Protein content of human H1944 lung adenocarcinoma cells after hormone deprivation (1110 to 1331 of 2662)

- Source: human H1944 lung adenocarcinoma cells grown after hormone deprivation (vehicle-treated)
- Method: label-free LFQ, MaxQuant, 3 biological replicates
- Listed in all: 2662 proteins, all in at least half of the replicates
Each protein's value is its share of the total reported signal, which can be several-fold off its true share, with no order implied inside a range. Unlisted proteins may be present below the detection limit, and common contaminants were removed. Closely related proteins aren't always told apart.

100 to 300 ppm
- ABCC3, ATP-binding cassette sub-family C member 3
- ABCF1, ATP-binding cassette sub-family F member 1
- ACACA, Acetyl-CoA carboxylase 1
- ACO1, Cytoplasmic aconitate hydratase
- ACTR1A, Alpha-centractin
- ADK, Adenosine kinase
- ADSL, Adenylosuccinate lyase
- AHSA1, Activator of 90 kDa heat shock protein ATPase homolog 1
- AK3, GTP:AMP phosphotransferase AK3, mitochondrial
- ALDH18A1, Delta-1-pyrroline-5-carboxylate synthase
- ANXA7, Annexin A7
- AP3B1, AP-3 complex subunit beta-1
- ARPC2, Actin-related protein 2/3 complex subunit 2
- ARPC5, Actin-related protein 2/3 complex subunit 5
- ATAD3A, ATPase family AAA domain-containing protein 3A
- ATXN2L, Ataxin-2-like protein
- BAG3, BAG family molecular chaperone regulator 3
- BAX, Apoptosis regulator BAX
- BCL2L13, Bcl-2-like protein 13
- BLVRA, Biliverdin reductase A
- BPNT2, Golgi-resident adenosine 3',5'-bisphosphate 3'-phosphatase
- BST2, Bone marrow stromal antigen 2
- CARHSP1, Calcium-regulated heat-stable protein 1
- CCAR2, Cell cycle and apoptosis regulator protein 2
- CD2AP, CD2-associated protein
- CDH1, Cadherin-1
- CDK12, Cyclin-dependent kinase 12
- CHD4, Chromodomain-helicase-DNA-binding protein 4
- CLIC3, Chloride intracellular channel protein 3
- CLINT1, Clathrin interactor 1
- CLIP1, CAP-Gly domain-containing linker protein 1
- CLNS1A, Methylosome subunit pICln
- CLPTM1L, Lipid scramblase CLPTM1L
- CNN2, Calponin-2
- COMT, Catechol O-methyltransferase
- CORO1B, Coronin-1B
- COTL1, Coactosin-like protein
- CPLX2, Complexin-2
- CPT1A, Carnitine O-palmitoyltransferase 1, liver isoform
- CRTAP, Cartilage-associated protein
- CSTF2, Cleavage stimulation factor subunit 2
- CTPS1, CTP synthase 1
- CYP4F11, Cytochrome P450 4F11
- CYP51A1, Lanosterol 14-alpha demethylase
- DAD1, Dolichyl-diphosphooligosaccharide--protein glycosyltransferase subunit DAD1
- DDRGK1, DDRGK domain-containing protein 1
- DDX18, ATP-dependent RNA helicase DDX18
- DDX19A, ATP-dependent RNA helicase DDX19A
- DDX23, Probable ATP-dependent RNA helicase DDX23
- DDX46, Probable ATP-dependent RNA helicase DDX46
- DHRS7, Dehydrogenase/reductase SDR family member 7
- DNAJC10, DnaJ homolog subfamily C member 10
- DNM1L, Dynamin-1-like protein
- DPP3, Dipeptidyl peptidase 3
- DSP, Desmoplakin
- EBNA1BP2, Probable rRNA-processing protein EBP2
- EIF3K, Eukaryotic translation initiation factor 3 subunit K
- EIF5, Eukaryotic translation initiation factor 5
- EMG1, Ribosomal RNA small subunit methyltransferase NEP1
- ENSA, Alpha-endosulfine
- ERLIN2, Erlin-2
- ETF1, Eukaryotic peptide chain release factor subunit 1
- FAM136A, Protein FAM136A
- FARSB, Phenylalanine--tRNA ligase beta subunit
- FDX1, Adrenodoxin, mitochondrial
- FLNC, Filamin-C
- FLOT1, Flotillin-1
- FLVCR1, Choline/ethanolamine transporter FLVCR1
- FOXK1, Forkhead box protein K1
- FTSJ3, pre-rRNA 2'-O-ribose RNA methyltransferase FTSJ3
- GALNT2, Polypeptide N-acetylgalactosaminyltransferase 2
- GDA, Guanine deaminase
- GDI1, Rab GDP dissociation inhibitor alpha
- GFM1, Elongation factor G, mitochondrial
- GLS, Glutaminase kidney isoform, mitochondrial
- GMFB, Glia maturation factor beta
- GNL3, Guanine nucleotide-binding protein-like 3
- GNPDA1, Glucosamine-6-phosphate deaminase 1
- GRSF1, G-rich sequence factor 1
- GTF2I, General transcription factor II-I
- GTPBP4, GTP-binding protein 4
- H1-10, Histone H1.10
- HAT1, Histone acetyltransferase type B catalytic subunit
- HCCS, Holocytochrome c-type synthase
- HCFC1, Host cell factor 1
- HEXB, Beta-hexosaminidase subunit beta
- HINT2, Adenosine 5'-monophosphoramidase HINT2
- HSD17B2, 17-beta-hydroxysteroid dehydrogenase type 2
- IFI16, Gamma-interferon-inducible protein 16
- IGF2BP1, Insulin-like growth factor 2 mRNA-binding protein 1
- IMUP, Immortalization up-regulated protein
- IPO7, Importin-7
- ISOC2, Isochorismatase domain-containing protein 2
- KPNA2, Importin subunit alpha-1
- LAMB1, Laminin subunit beta-1
- LAMP2, Lysosome-associated membrane glycoprotein 2
- LAMTOR1, Ragulator complex protein LAMTOR1
- LARS1, Leucine--tRNA ligase, cytoplasmic
- LEMD2, LEM domain-containing protein 2
- LMNB2, Lamin-B2
- LONP1, Lon protease homolog, mitochondrial
- LRPAP1, Alpha-2-macroglobulin receptor-associated protein
- LRRC47, Leucine-rich repeat-containing protein 47
- LSM6, U6 snRNA-associated Sm-like protein LSm6
- MAP2K1, Dual specificity mitogen-activated protein kinase kinase 1
- ME2, NAD-dependent malic enzyme, mitochondrial
- MFF, Mitochondrial fission factor
- MLLT11, Protein AF1q
- MPDU1, Mannose-P-dolichol utilization defect 1 protein
- MTPN, Myotrophin
- MTREX, Exosome RNA helicase MTR4
- MTX2, Metaxin-2
- MUC1, Mucin-1
- MUC13, Mucin-13
- MYBBP1A, Myb-binding protein 1A
- MYCBP, c-Myc-binding protein
- MYH10, Myosin-10
- NAA50, N-alpha-acetyltransferase 50
- NAXE, NAD(P)H-hydrate epimerase
- NDUFA12, NADH dehydrogenase [ubiquinone] 1 alpha subcomplex subunit 12
- NDUFA13, NADH dehydrogenase [ubiquinone] 1 alpha subcomplex subunit 13
- NDUFS2, NADH dehydrogenase [ubiquinone] iron-sulfur protein 2, mitochondrial
- NDUFV1, NADH dehydrogenase [ubiquinone] flavoprotein 1, mitochondrial
- NENF, Neudesin
- NHERF1, Na(+)/H(+) exchange regulatory cofactor NHE-RF1
- NIP7, 60S ribosome subunit biogenesis protein NIP7 homolog
- NOP16, Nucleolar protein 16
- NPC2, NPC intracellular cholesterol transporter 2
- NPTN, Neuroplastin
- NSDHL, Sterol-4-alpha-carboxylate 3-dehydrogenase, decarboxylating
- NSF, Vesicle-fusing ATPase
- NUDT16, U8 snoRNA-decapping enzyme
- NUDT21, Cleavage and polyadenylation specificity factor subunit 5
- NUFIP2, FMR1-interacting protein NUFIP2
- NUP155, Nuclear pore complex protein Nup155
- NUP205, Nuclear pore complex protein Nup205
- NUP50, Nuclear pore complex protein Nup50
- NUP62, Nuclear pore glycoprotein p62
- NUP93, Nuclear pore complex protein Nup93
- OAS1, 2'-5'-oligoadenylate synthase 1
- PABPC4, Polyadenylate-binding protein 4
- PACSIN2, Protein kinase C and casein kinase substrate in neurons protein 2
- PAPSS1, Bifunctional 3'-phosphoadenosine 5'-phosphosulfate synthase 1
- PARN, Poly(A)-specific ribonuclease PARN
- PDHX, Pyruvate dehydrogenase protein X component, mitochondrial
- PFAS, Phosphoribosylformylglycinamidine synthase
- PFDN6, Prefoldin subunit 6
- PGM3, Phosphoacetylglucosamine mutase
- PICALM, Phosphatidylinositol-binding clathrin assembly protein
- POLR2E, DNA-directed RNA polymerases I, II, and III subunit RPABC1
- PRMT5, Protein arginine N-methyltransferase 5
- PRPF4, U4/U6 small nuclear ribonucleoprotein Prp4
- PRPF40A, Pre-mRNA-processing factor 40 homolog A
- PRRC2C, Protein PRRC2C
- PSMD12, 26S proteasome non-ATPase regulatory subunit 12
- PSMD14, 26S proteasome non-ATPase regulatory subunit 14
- PTGES2, Prostaglandin E synthase 2
- QDPR, Dihydropteridine reductase
- RAB9A, Ras-related protein Rab-9A
- RALY, RNA-binding protein Raly
- RANGAP1, Ran GTPase-activating protein 1
- RBM12B, RNA-binding protein 12B
- RCN2, Reticulocalbin-2
- RDH11, Retinol dehydrogenase 11
- RHOA, Transforming protein RhoA
- RIDA, 2-iminobutanoate/2-iminopropanoate deaminase
- RNH1, Ribonuclease inhibitor
- RNPS1, RNA-binding protein with serine-rich domain 1
- RPA1, Replication protein A 70 kDa DNA-binding subunit
- RPA3, Replication protein A 14 kDa subunit
- RRP12, RRP12-like protein
- S100A13, Protein S100-A13
- SAR1A, Small COPII coat GTPase SAR1A
- SARS1, Serine--tRNA ligase, cytoplasmic
- SARS2, Serine--tRNA ligase, mitochondrial
- SART3, Spliceosome associated factor 3, U4/U6 recycling protein
- SCARB2, Lysosome membrane protein 2
- SCPEP1, Retinoid-inducible serine carboxypeptidase
- SEC31A, Protein transport protein Sec31A
- SEC63, Translocation protein SEC63 homolog
- SF3A2, Splicing factor 3A subunit 2
- SMAP, Small acidic protein
- SMPDL3B, Acid sphingomyelinase-like phosphodiesterase 3b
- SMU1, WD40 repeat-containing protein SMU1
- SNRNP40, U5 small nuclear ribonucleoprotein 40 kDa protein
- SNRPB2, U2 small nuclear ribonucleoprotein B''
- SPR, Sepiapterin reductase
- SRC, Proto-oncogene tyrosine-protein kinase Src
- SRP68, Signal recognition particle subunit SRP68
- STAT3, Signal transducer and activator of transcription 3
- STK3, Serine/threonine-protein kinase 3
- SUCLA2, Succinate--CoA ligase [ADP-forming] subunit beta, mitochondrial
- SUPT5H, Transcription elongation factor SPT5
- SURF4, Surfeit locus protein 4
- SYAP1, Synapse-associated protein 1
- SYNGR2, Synaptogyrin-2
- TAPBP, Tapasin
- TBCB, Tubulin-folding cofactor B
- TCOF1, Treacle protein
- TIAL1, Nucleolysin TIAR
- TIMM44, Mitochondrial import inner membrane translocase subunit TIM44
- TM9SF3, Transmembrane 9 superfamily member 3
- TMEM33, Transmembrane protein 33
- TMEM43, Transmembrane protein 43
- TOP2B, DNA topoisomerase 2-beta
- TOR1AIP1, Torsin-1A-interacting protein 1
- TPP2, Tripeptidyl-peptidase 2
- TSN, Translin
- TUBB6, Tubulin beta-6 chain
- TXNDC12, Thioredoxin domain-containing protein 12
- TXNDC17, Thioredoxin domain-containing protein 17
- U2SURP, U2 snRNP-associated SURP motif-containing protein
- UBQLN4, Ubiquilin-4
- UBTF, Nucleolar transcription factor 1
- UFM1, Ubiquitin-fold modifier 1
- UGGT1, UDP-glucose:glycoprotein glucosyltransferase 1
- VAMP8, Vesicle-associated membrane protein 8
- WDR12, Ribosome biogenesis protein WDR12
- WDR77, Methylosome protein WDR77
- XPO5, Exportin-5
- YTHDF3, YTH domain-containing family protein 3
- ZNF638, Zinc finger protein 638